# Macaca fascicularis Syntaxin 16 (STX16)

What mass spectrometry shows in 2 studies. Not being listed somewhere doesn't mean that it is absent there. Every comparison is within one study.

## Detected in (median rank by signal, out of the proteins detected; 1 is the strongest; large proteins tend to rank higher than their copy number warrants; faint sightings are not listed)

- cerebral cortex	#2800 of 5300 (1 study)
- spinal cord	#3200 of 5200 (1 study)

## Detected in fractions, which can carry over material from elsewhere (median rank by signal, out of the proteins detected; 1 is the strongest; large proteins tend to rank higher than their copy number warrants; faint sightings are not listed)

- cerebral cortex, synaptosomes	#2300 of 7900 (1 study)